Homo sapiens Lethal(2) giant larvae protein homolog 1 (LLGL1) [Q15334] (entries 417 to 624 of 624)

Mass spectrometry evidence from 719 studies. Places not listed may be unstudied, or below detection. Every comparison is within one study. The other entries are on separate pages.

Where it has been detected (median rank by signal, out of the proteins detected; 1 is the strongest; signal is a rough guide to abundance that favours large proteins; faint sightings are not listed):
  lung endothelial cells  rank 5000 of 8500 (1 study)
  VCaP cells  rank 4600 of 7100 (1 study)
  PANC-1 cells  rank 4700 of 7500 (4 studies, 3600 to 5900)
  SKOV3-IP1 cells  rank 4300 of 6300 (1 study)
  NCI-H1568 cells  rank 4600 of 7200 (1 study)
  pancreatic tumor  rank 5000 of 8200 (2 studies, 4900 to 5100)
  blood outgrowth endothelial cells  rank 5100 of 8300 (1 study)
  liver endothelial cells  rank 5100 of 8400 (1 study)
  aortic endothelial cells  rank 5200 of 8600 (1 study)
  HFFF2 cells (Homo sapiens with Human betaherpesvirus 5)  rank 4600 of 6800 (1 study)
  gastric cancer cell lines  rank 4900 of 7500 (1 study)
  Merkel cell carcinoma xenograft tumor (Homo sapiens with Mus musculus)  rank 5900 of 11000 (1 study)
  SEM cells  rank 5100 of 8100 (1 study)
  TEX cells  rank 4700 of 6800 (1 study)
  SW620 cells  rank 5100 of 7900 (1 study)
  BE(2)-C cells  rank 5100 of 7400 (1 study)
  BLM cells  rank 5200 of 7700 (1 study)
  endothelial colony forming cells  rank 5500 of 8300 (1 study)

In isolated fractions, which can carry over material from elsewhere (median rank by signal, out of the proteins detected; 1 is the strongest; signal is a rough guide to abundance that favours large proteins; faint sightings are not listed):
  brain white matter, myelin  rank 150 of 4600 (1 study)
  spinal cord, synaptoneurosomes  rank 160 of 5500 (1 study)
  angular gyrus, sarkosyl-insoluble fraction  rank 200 of 7500 (1 study)
  LAPC-4 cells, extracellular vesicles  rank 180 of 5600 (1 study)
  RL95-2 cells, extracellular vesicles  rank 220 of 1400 (1 study)
  iPSC-derived astrocytes, extracellular vesicles  rank 360 of 3600 (1 study)
  cerebral cortex, sarkosyl-insoluble fraction  rank 260 of 1800 (1 study)
  spinal cord, insoluble fraction  rank 160 of 690 (1 study)
  cingulate gyrus, sarkosyl-insoluble fraction  rank 220 of 1100 (1 study)
  cerebral cortex, insoluble fraction  rank 260 of 1200 (1 study)
  iPSC-derived astrocytes, extracellular vesicles (Homo sapiens with JC polyomavirus)  rank 480 of 3600 (1 study)
  MDA-MB-231 cells, extracellular vesicles  rank 360 of 2000 (2 studies, 210 to 520)
  fetal cortex cerebroids, insoluble extracellular matrix fraction  rank 420 of 2500 (1 study)
  trophectoderm stem cells, extracellular vesicles  rank 410 of 2300 (1 study)
  angular gyrus, Sarkosyl-soluble fraction  rank 600 of 4000 (1 study)
  DOK cells, migrasomes  rank 470 of 2300 (1 study)
  middle frontal gyrus, membranes  rank 460 of 1700 (1 study)
  frontal cortex, sarkosyl-insoluble fraction  rank 520 of 2100 (1 study)
  cerebral cortex, synaptoneurosomes  rank 860 of 5400 (1 study)
  Expi293F cells, extracellular vesicles  rank 640 of 2900 (1 study)
  HEK293T cells, extracellular vesicles  rank 600 of 2100 (3 studies, 490 to 600)
  HIPEC cells, extracellular vesicles  rank 620 of 2200 (1 study)
  metastatic melanoma tissue, extracellular vesicles  rank 1100 of 6000 (1 study)
  fetal cortex cerebroids, cellular CHAPS-soluble fraction  rank 730 of 2700 (1 study)
  plasma cells, cell surface  rank 850 of 3500 (1 study)
  N/TERT keratinocytes, cell surface  rank 790 of 2800 (1 study)
  HEK293 cells, mitochondria  rank 1100 of 5200 (2 studies, 780 to 1400)
  iPSC-derived cortical neurons, insoluble fraction  rank 910 of 3200 (1 study)
  SH-SY5Y cells, mitochondria  rank 880 of 3000 (1 study)
  IMR-90 cells, insoluble fraction  rank 1600 of 7300 (1 study)
  HEK293F cells, cytoplasm  rank 1400 of 5700 (1 study)
  cerebral cortex, microvessels  rank 1500 of 6100 (1 study)
  glioblastoma cells, mitochondria-associated membranes  rank 2000 of 7500 (1 study)

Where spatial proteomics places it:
  plasma membrane (UniProt gives early endosome membrane and Golgi)  HFFF2 cells, fibroblasts, HEK293 cells, iNeurons

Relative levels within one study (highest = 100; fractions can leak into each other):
  pleura cancer cell lines 100, thyroid cancer cells 91, biliary tract cancer cell lines 89, central nervous system cancer cell lines 82, down to autonomic ganglia cancer cell lines 31
  hepatic stellate cells 100, liver sinusoidal endothelial cells 78, Kupffer cells 2
  embryoid bodies 100, induced pluripotent stem cells 66, foreskin fibroblasts 39
  induced pluripotent stem cells 100, HT-29 cells 59, RKO cells 49
  KYSE-270 cells 100, SU.86.86 cells 54, COR-L24 cells 44, TT cells 26
  induced pluripotent stem cells 100, HUVEC 24, iPSC-derived endothelial cells 23
  fractions of trophectoderm stem cells: extracellular vesicles 100, whole 2
  HEK293T cells 100, CAL-33 cells 73, SK-N-AS cells 50, Jurkat cells 43
  SNU-182 cells 100, HLF cells 48, HLE cells 34, HuH-6 cells 22, down to PLC/PRF/5 cells 6
  NCI-H1975 cells 100, SK-MEL-147 cells 57, A431 cells 56, MCF7 cells 49, down to K562 cells 20
  HPAC cells 100, Panc 10.05 cells 87, SW1990 cells 60, MIA PaCa-2 cells 52, down to AsPC-1 cells 36
  SNU-182 cells 100, HLF cells 47, HLE cells 34, Huh-6 cells 22, down to PLC/PRF/5 cells 6
  KURAMOCHI cells 100, IGROV1 cells 79, NIH:OVCAR-3 cells 73, ES-2 cells 60, down to CaOV3 cells 26
  fractions of HEK293T cells: REEP5-positive ER membrane vesicles 100, microsomes 73, whole 54
  fractions of MDA-MB-231 cells: motile vesicles 100, small extracellular vesicles 72, blebbisomes 53, large extracellular vesicles 46

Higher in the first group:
  human cerebral organoids derived from stem cells; day 25 vs day 0 of differentiation: 1.3-fold (n=4)
  human cerebral organoids derived from stem cells; day 43 vs day 0 of differentiation: 1.5-fold (n=4)
  human cerebral organoids derived from stem cells; day 70 vs day 0 of differentiation: 1.6-fold (n=4)
  human cerebral organoids derived from stem cells; day 120 vs day 0 of differentiation: 1.8-fold (n=4)
  human neural stem cells differentiated in culture for 14 days vs human neural stem cells in culture; 14 days of differentiation (PBS) vs undifferentiated: 1.8-fold (n=3)
  human neocortex-derived neuroepithelial stem cell cultures; 30 days of differentiation vs undifferentiated stem cells: 4.8-fold (n=3)
  human neocortex-derived neuroepithelial stem cell cultures; 60 days of differentiation vs undifferentiated stem cells: 3.9-fold (n=3)
  human neocortex-derived neuroepithelial stem cell cultures; 120 days of differentiation vs undifferentiated stem cells: 2.5-fold (n=2)
  embryoid bodies differentiated from human hi12 iPSCs vs human hi12 induced pluripotent stem cells; embryoid bodies vs iPSCs: 1.5-fold (n=3)
  FACS-sorted erythroid cells from in vitro differentiation of human CD34+ hematopoietic stem and progenitor cells; polychromatophilic stage vs late basophilic stage: 1.5-fold (n=4)
  human HCCLM3 hepatocellular carcinoma cells; TGFB1 (10 ng/mL, 48 h) vs untreated: 1.7-fold (n=3)
  extracellular vesicles from human HEK-293T cells; TSPAN2 overexpression vs CD63 overexpression: 1.9-fold (n=3)
  human KOLF2.1J iPSCs differentiated into neurons in culture; day 7 of neuronal differentiation vs undifferentiated iPSCs: 1.6-fold (n=5)
  human NGN3-inducible iPSC-derived neurons (NGN3m line) differentiated in culture; day 5 vs day 0 of doxycycline-induced NGN3 differentiation: 1.5-fold (n=3)
  human NGN3-inducible iPSC-derived neurons (NGN3m line) differentiated in culture; day 5 vs day 3 of doxycycline-induced NGN3 differentiation: 2.8-fold (n=3)
  human Ff-I01 iPSCs differentiated into hepatocyte-like cells in 2D culture; day 13 of differentiation vs day 0 iPSCs: 1.5-fold (n=3)
  human Ff-I01 iPSCs differentiated into hepatocyte-like cells in 2D culture; day 17 of differentiation vs day 0 iPSCs: 2-fold (n=2)
  kidney organoids differentiated from human induced pluripotent stem cells; day 34 vs day 22 of differentiation: 1.8-fold (n=3)
  human LUHMES cells differentiated towards neurons in culture; day 15 of differentiation vs day 0, wild type: 2.9-fold (n=3)
  human NCI-H510 small cell lung cancer cells with doxycycline-inducible ONECUT2; ONECUT2 induction with doxycycline vs uninduced: 1.5-fold (n=4)
  3D neural stem cell spheroids derived from human SBAD2 iPSCs by neural induction vs human SBAD2 induced pluripotent stem cells; day 21 neural stem cells vs day 0 iPSCs: 7.7-fold (n=5)
  human OCI-Ly8 diffuse large B cell lymphoma cells; EZH2 inhibitor vs DMSO: 1.5-fold (n=4)
  human PaTu-8902 pancreatic cancer cells; 5 uM brequinar (24 h) vs DMSO: 1.5-fold (n=3)
  human PaTu-8902 pancreatic cancer cells; 5 uM brequinar (7 days) vs DMSO: 1.6-fold (n=3)
  human PaTu-8988T pancreatic cancer cells; 5 uM brequinar (24 h) vs DMSO: 1.7-fold (n=3)
  human ReNcell neural stem cells differentiated into neurons; day 3 vs day 0 of neuronal induction, 2D culture: 2.1-fold (n=2)
  human ReNcell neural stem cells differentiated into neurons; day 8 vs day 0 of neuronal induction, 2D culture: 3.3-fold (n=2)
  human ReNcell neural stem cells differentiated into neurons; day 18 vs day 0 of neuronal induction, 2D culture: 2.4-fold (n=2)
  human ReNcell neural stem cells differentiated into neurons; day 3 vs day 0 of neuronal induction, 3D culture: 1.9-fold (n=2); this study has 2 more such comparisons
  human SKOV3-IP1 ovarian cancer cells; 500 nM decitabine vs untreated: 1.7-fold (n=3)
  human pluripotent stem cells differentiating into cerebral organoids; 4 days vs 0 min of differentiation: 1.4-fold (n=4)
  human pluripotent stem cells differentiating into cerebral organoids; 8 days vs 0 min of differentiation: 1.5-fold (n=4)
  human SUM159 breast cancer cells; MZ1-resistant vs parental: 2.2-fold (n=4)
  laser-microdissected grey matter of temporal cortex from human post-mortem brain; semantic dementia vs non-demented controls: 1.8-fold (n=22)

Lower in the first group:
  adrenal gland tissue from children; adrenocortical tumour vs normal adrenal tissue: 1.7-fold (n=32)
  primary B cells isolated from human peripheral blood and cultured; EBV infection (2 days) vs uninfected: 1.8-fold (n=3)
  primary B cells isolated from human peripheral blood and cultured; EBV infection (4 days) vs uninfected: 1.4-fold (n=3)
  primary B cells isolated from human peripheral blood and cultured; EBV infection (7 days) vs uninfected: 2.1-fold (n=3)
  primary B cells isolated from human peripheral blood and cultured; EBV infection (14 days) vs uninfected: 2.8-fold (n=3)
  primary B cells isolated from human peripheral blood and cultured; EBV infection (28 days) vs uninfected: 2.7-fold (n=3)
  extracellular vesicles isolated from the interstitium of human colon tissue; colon tumour vs non-tumour mucosa: 3.5-fold (n=10)
  cultured human cells; FBL knockdown vs scrambled control, 48 h: 1.3-fold (n=3)
  adipocytes differentiated in culture from stromal vascular fraction cells of human subcutaneous adipose tissue; rosiglitazone vs solvent control: 1.7-fold (n=7)
  human HEK293T cells; chronic heat stress 39 °C for 1 day vs 37 °C, wild type: 1.8-fold (n=3)
  human HEK293T cells; cysteine-free medium vs complete medium (24 h): 2.2-fold (n=4)
  human induced pluripotent stem cells undergoing hepatogenic differentiation; day 12 of HC3X differentiation vs day 0 undifferentiated: 2-fold (n=4)
  human HFF-1 foreskin fibroblasts; HCMV infection (72 h) vs mock, in wild-type cells: 1.5-fold (n=4)
  human HFF-1 foreskin fibroblasts; HCMV infection (48 h) vs mock, in ZAP knockout cells: 1.7-fold (n=4)
  human HMC3 microglial cells; Torin2 (24 h) vs DMSO: 1.5-fold (n=3)
  human HT-1080 fibrosarcoma cells; miR-940 overexpression vs control pre-miR transfection: 2.1-fold (n=4)
  proliferative early-passage human IMR90 lung fibroblasts; DMAG-17 (3 days) vs untreated: 2.5-fold (n=3)
  human iPSC-derived NGN2-induced glial-free excitatory neurons (igNeurons) differentiated from iPSCs; 9 days of differentiation vs undifferentiated iPSCs: 1.7-fold (n=3)
  human iPSC-derived NGN2-induced glial-free excitatory neurons (igNeurons) differentiated from iPSCs; day 40 neurons vs undifferentiated iPSCs: 2.9-fold (n=3)
  small extracellular vesicles from the supernatant of human iPSC-derived astrocytes; JC polyomavirus infection (day 14) vs mock infection: 1.6-fold (n=4)
  small extracellular vesicles from the supernatant of human iPSC-derived astrocytes; JC polyomavirus infection (day 21) vs mock infection: 1.6-fold (n=4)
  small extracellular vesicles from the supernatant of human iPSC-derived astrocytes; JC polyomavirus infection (day 28) vs mock infection: 2-fold (n=4)
  human iPSC-derived endothelial cells vs human induced pluripotent stem cells; iPSC-derived endothelial cells (day 21) vs undifferentiated iPSCs: 4-fold (n=3)
  human NGN3-inducible iPSC-derived neurons (NGN3m line) differentiated in culture; day 3 vs day 0 of doxycycline-induced NGN3 differentiation: 1.9-fold (n=3)
  human jejunal enteroids derived from adult stem cells; apical-out suspension culture vs Matrigel culture, both in differentiation medium for 6 days: 2.5-fold (n=4)
  lysosomes isolated by Lyso-IP from human K562 CRISPRi cells (total lysosomal extract); ATP6V1E1 knockdown vs non-targeting control: 2.2-fold (n=3)
  human MCF7 breast cancer cells; STARD7 shRNA knockdown vs control shRNA: 1.6-fold (n=3)
  extracellular vesicles secreted by human MOLM-14 acute myeloid leukemia cells; 100 nM crenolanib vs DMSO control: 1.3-fold (n=3)
  extracellular vesicles secreted by human MOLM-14 acute myeloid leukemia cells; 10 nM crenolanib plus 50 nM HPI-1 vs DMSO control: 1.3-fold (n=3)
  primary human myotubes differentiated in culture from skeletal muscle myoblasts in serum-free medium; IGF1 supplementation vs none, day 8 of differentiation: 1.7-fold (n=4)
  primary human myotubes differentiated in culture from skeletal muscle myoblasts in serum-free medium; IGF1 supplementation vs none, day 9 of differentiation: 1.8-fold (n=4)
  primary human myotubes differentiated in culture from skeletal muscle myoblasts in serum-free medium; IGF1 supplementation vs none, day 10 of differentiation: 2.1-fold (n=4)
  primary human myotubes differentiated in culture from skeletal muscle myoblasts in serum-free medium; day 10 vs day 1 of differentiation, with IGF1: 1.7-fold (n=4)
  pancreatic cells differentiated in vitro from human embryonic stem cell line HUES8; day 59 duct-like organoids vs day 13 pancreatic progenitors: 1.9-fold (n=3)
  in vitro differentiated human SGBS adipocytes; rosiglitazone vs DMSO (8 days): 1.6-fold (n=3)
  in vitro differentiated human SGBS adipocytes; 10 µM TBBPS vs DMSO (8 days): 1.7-fold (n=4)
  in vitro differentiated human SGBS adipocytes; 10 µM TCBPS vs DMSO (8 days): 1.6-fold (n=4)
  human SH-SY5Y neuroblastoma cells; FT671 vs DMSO, undifferentiated: 1.5-fold (n=3)
  patient-derived SU-DIPGXIII diffuse midline glioma cells; FB23-2 (8 µM, 24 h) vs DMSO: 6.4-fold (n=3)
  human SW620 colorectal adenocarcinoma cells vs human SW480 colorectal adenocarcinoma cells; SW620 vs SW480 cells: 1.3-fold (n=3)
  human UM-Chor1 chordoma cells expressing Cas9; TBXT-inhibiting DARPin D4 vs control DARPin E3_5, both with non-targeting sgRNA: 1.6-fold (n=3)

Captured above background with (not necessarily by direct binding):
  streptavidin pull-downs from human 16HBE bronchial epithelial cells; CAR-BirA BioID vs control construct: 5.5-fold (n=4)
  RIME pull-downs from human 42D enzalutamide-resistant prostate cancer cells; ARNTL pull-down vs IgG, enzalutamide-resistant 42D cells: 3-fold (n=4)
  anti-p62 immunoprecipitates from human A549 cells vs IgG control immunoprecipitates from human A549 cells; p62 pull-down vs IgG control, untreated cells: 4.2-fold (n=4)
  PhastID proximity-labeling streptavidin pull-downs from human A549 cells; wild-type KRAS PhastID pull-down vs no-bait control: 22-fold (n=3)
  PhastID proximity-labeling streptavidin pull-downs from human A549 cells; KRAS G12C PhastID pull-down vs no-bait control: 44-fold (n=3)
  PhastID proximity-labeling streptavidin pull-downs from human A549 cells; KRAS G12D PhastID pull-down vs no-bait control: 31-fold (n=3)
  PhastID proximity-labeling streptavidin pull-downs from human A549 cells; KRAS G12V PhastID pull-down vs no-bait control: 17-fold (n=3)
  streptavidin pull-downs of biotinylated proteins from CD9-knockout human A549 lung epithelial cells; CD9-TurboID vs cytosolic TurboID, 60 min biotin: quantified only in CD9 uninfected 60 min (n=3)
  anti-FLAG pull-downs from human BT-12 atypical teratoid rhabdoid tumor cells; 3xFLAG-AMBRA1 pull-down vs 3xFLAG alone, both with pevonedistat: 2.1-fold (n=5)
  anti-FLAG pull-downs from human BT-16 atypical teratoid rhabdoid tumor cells; 3xFLAG-AMBRA1 pull-down vs 3xFLAG alone: 2.2-fold (n=5)
  anti-FLAG pull-downs from human BT-16 atypical teratoid rhabdoid tumor cells; 3xFLAG-AMBRA1 pull-down vs 3xFLAG alone, both with pevonedistat: 2.3-fold (n=5)
  streptavidin pull-downs of biotinylated proteins from human cells with doxycycline-inducible TurboID fusions; RAF1 catalytic domain-TurboID vs GFP-TurboID, both in full medium: 2.4-fold (n=3)
  streptavidin pull-downs of biotinylated proteins from human cells with doxycycline-inducible TurboID fusions; RAF1 catalytic domain-TurboID vs GFP-TurboID, both amino acid starved for 30 min: 2.3-fold (n=3)
  BirA*-FLAG bait BioID streptavidin pull-downs from human Flp-In T-REx 293 cells; Kir2.1 wild-type BioID vs transmembrane control BioID: 8.9-fold (n=3)
  streptavidin pull-downs from human Flp-In T-REx HEK293 cells expressing BirA* fusion proteins, treated with tetracycline and biotin; EPHB6-BirA*-FLAG pull-down vs YFP-BirA*-FLAG control: 36-fold (n=3)
  streptavidin pull-downs of miniTurbo proximity labelling in human Flp-In T-REx 293 cells; LYN-miniTurbo pull-down vs GFP-miniTurbo, both DMSO: 4.8-fold (n=3)
  anti-FLAG pull-downs from human HEK293T cells; FLAG-SCRIB pull-down vs control pull-down: 65-fold (n=9)
  streptavidin pull-downs from human HEK293T cells; miniTurbo-CSNK1G1 (30 min biotin) vs miniTurbo-V5 alone (60 min biotin): quantified only in CK1γ1 bait (n=3)
  streptavidin pull-downs from human HEK293T cells; miniTurbo-CSNK1G3 (30 min biotin) vs miniTurbo-V5 alone (60 min biotin): quantified only in CK1γ3 bait (n=3)
  streptavidin pull-downs from human HEK293 T-REx cells expressing BirA*-FLAG fusions, induced with tetracycline and treated with biotin; EPHA2-BirA*-FLAG BioID vs YFP-BirA*-FLAG control: 33-fold (n=3)
  RNA-binding protein pull-downs from human Jurkat T cells co-incubated with EVs from RBE cells; EV RNA-tagged pull-down vs control, 3 h co-incubation: quantified only in EV RNA 3 h (n=3)
  RNA-binding protein pull-downs from human Jurkat T cells co-incubated with EVs from RBE cells; EV RNA-tagged pull-down vs control, 5 h co-incubation: quantified only in EV RNA 5 h (n=3)
  streptavidin pull-downs from a human pancreatic cell line (KP4, Suit-2 or h6c7) expressing BirA* constructs; BirA*-KRasG12V pull-down vs BirA* alone, cells on plastic dishes: 4.4-fold (n=3)
  anti-FLAG pull-downs from human SW480 colon cancer cells; Flag-Tet2CD pull-down vs empty vector pull-down: 2.1-fold (n=3, technical repeats)

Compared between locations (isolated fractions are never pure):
  Homo sapiens; embryonal carcinoma cells vs foreskin fibroblasts: quantified only in Fibroblasts (n=3)
  Homo sapiens A549 cells; late vs early endosomes, infected without amphotericin B: 1.8-fold lower (n=3)
  extracellular vesicles isolated by density gradient from postmortem brain tissue of individuals with Alzheimer's disease; density fraction 4 (endo-lysosomal-enriched EVs) vs fraction 1 (plasma membrane-enriched EVs): 2.6-fold higher (n=8)
  extracellular vesicles isolated by density gradient from postmortem brain tissue of individuals with Alzheimer's disease; density fraction 8 vs fraction 1: 3.2-fold higher (n=5)
  Homo sapiens cardiac progenitor cells extracellular vesicles; P1 subpopulation vs unfractionated bulk sEVs: 3.6-fold higher (n=4)
  cortical brain tissue of healthy adult humans; isolated cerebral vessels vs bulk cortical tissue: 7.5-fold lower (n=4)
  microdissected layers of human developing neocortex; cortical plate vs ventricular zone: 2.6-fold lower (n=4, technical repeats)
  Homo sapiens; fibroblasts vs iPSCs: 1.7-fold lower (n=3)
  Homo sapiens; foreskin fibroblasts vs H9 embryonic stem cells: 1.3-fold lower (n=3)
  Homo sapiens; foreskin fibroblasts vs HS980 embryonic stem cells: 1.4-fold lower (n=3)
  human HEK293T cells expressing cleavable epitope-tagged REEP5; microsomes vs cell lysate: 1.3-fold higher (n=3)
  Homo sapiens; hepatic stellate cells vs hepatocytes: quantified only in Stellate cells (n=3)
  Homo sapiens; HLE cells vs PH5CH hepatocytes: 1.8-fold higher (n=3)
  Homo sapiens; HT-29 cells vs iPSCs: 1.7-fold lower (n=3)
  Homo sapiens; HUVECs vs iPSCs: 4-fold lower (n=3)
  extracellular vesicles from conditioned medium of human Jurkat cells; 30,000 g pellet vs 10,000 g pellet: 1.6-fold higher (n=3)
  extracellular vesicles from conditioned medium of human Jurkat cells; 100,000 g pellet vs 10,000 g pellet: 1.9-fold higher (n=3)
  Homo sapiens; KURAMOCHI vs OVSAHO cells: 2.8-fold higher (n=6)
  Homo sapiens; KURAMOCHI vs CAOV3 cells: 3.8-fold higher (n=6)
  sorted cells of the IDH1-mutant astrocytoma-derived line LGG275 after growth factor withdrawal; CD44-negative GLAST-negative oligodendrocyte-like cells vs CD44-positive GLAST-positive astrocyte-like cells: 2-fold lower (n=3)
  Homo sapiens; hSYN1::dTomato+ neurons vs SOX2::EGFP+ progenitors at day 40: 1.9-fold lower (n=3)
  Homo sapiens; hSYN1::dTomato+ neurons vs SOX2::EGFP+ progenitors at day 60: 1.8-fold lower (n=3)
  Homo sapiens; hSYN1::dTomato+ neurons vs SOX2::EGFP+ progenitors at day 90: 1.5-fold lower (n=3)
  Homo sapiens; hSYN1::dTomato+ neurons vs SOX2::EGFP+ progenitors at day 120: 1.4-fold lower (n=3)
  Homo sapiens; RKO cells vs iPSCs: 2-fold lower (n=3)
  human SW480 colorectal cancer cells; small extracellular vesicles vs cell lysate: quantified only in SW480 sEV (n=3)
  human SW480 colorectal cancer cells; large extracellular vesicles vs cell lysate: quantified only in SW480 lEV (n=3)
  human SW620 colorectal cancer cells; small extracellular vesicles vs cell lysate: quantified only in SW620 sEV (n=3)
  human SW620 colorectal cancer cells; large extracellular vesicles vs cell lysate: quantified only in SW620 lEV (n=3)
  Homo sapiens trophectoderm stem cells; extracellular vesicles vs whole cell lysate: 46-fold higher (n=6)
  Homo sapiens white matter; purified myelin vs white matter homogenate: 1.9-fold higher (n=2)
  laser-microdissected formalin-fixed post-mortem human brain tissue; white matter vs cortex in control brain: 5.4-fold higher (n=3)

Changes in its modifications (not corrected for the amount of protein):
  S1040 phosphorylation (Q15334): human OVCAR5 ovarian cancer cells; cisplatin for 24 h vs untreated, V5-CT45 cells: quantified only in CT45 untreated (n=4)
  S414 phosphorylation (Q15334): human HepG2 cells; 10% serum (10 min) vs untreated: 66-fold lower (n=4)
  S420 phosphorylation (Q15334): human retinal pigment epithelial cells; okadaic acid vs untreated: 1.9-fold lower (n=3)
  S956 phosphorylation (A0A087WW77): human RPE-1 retinal pigment epithelial cells; DYRK1A(WT)-SFB overexpression vs parental: 1.7-fold higher (n=4)
  S956 phosphorylation (A0A087WW77): human RPE-1 retinal pigment epithelial cells; kinase-dead DYRK1A(K188R)-SFB vs wild-type DYRK1A-SFB overexpression: 1.8-fold lower (n=4)
  S956 phosphorylation (A0A087WW77): human pluripotent stem cells differentiating into cerebral organoids; 4 days vs 0 min of differentiation: 2.2-fold higher (n=4)
  S961 phosphorylation (Q15334): human BL-2 Burkitt lymphoma cells; 30 min anti-IgM stimulation vs unstimulated, both with DMSO solvent: 1.7-fold higher (n=2)
  T704 phosphorylation (Q15334): human cardiac myocytes (HCM) in culture; 10% serum (10 min) vs untreated: 1.9-fold lower (n=4)
  T704 phosphorylation (Q15334): human HaCaT cells; 10% serum (10 min) vs untreated: 2-fold lower (n=4)
  T704 phosphorylation (Q15334): human ML-1 cells; 10% serum (10 min) vs untreated: 1.6-fold lower (n=4)